Title: JPH1 junctophilin 1 in Sus scrofa

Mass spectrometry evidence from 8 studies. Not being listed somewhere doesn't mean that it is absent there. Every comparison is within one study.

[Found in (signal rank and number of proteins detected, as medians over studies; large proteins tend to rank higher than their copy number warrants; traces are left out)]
- longissimus dorsi muscle: #640 of 5100 (1 study)
- skeletal muscle: #320 of 780 (1 study)
- skeletal muscle: #590 of 1900 (2 studies, 420 to 760)
- left ventricle: #1300 of 5000 (1 study)
- right ventricle: #1400 of 5000 (1 study)
- fermented sausage (Sus scrofa with Lactococcus lactis): #880 of 1900 (1 study)
- right atrium: #1600 of 5200 (1 study)
- left atrium: #1800 of 5200 (1 study)
- heart left ventricle: #2000 of 3500 (1 study)

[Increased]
- longissimus dorsi muscle of large-body Lijiang pigs | 6 months vs 0 months old, large-body Lijiang pigs | 2.8-fold (n=3)
- longissimus dorsi muscle of small-body Lijiang pigs | 6 months vs 0 months old, small-body Lijiang pigs | 2.5-fold (n=3)

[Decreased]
- exudate from pork longissimus lumborum muscle, peptides below 10 kDa | storage at -2 C for 25 days vs fresh | 6.3-fold (n=3)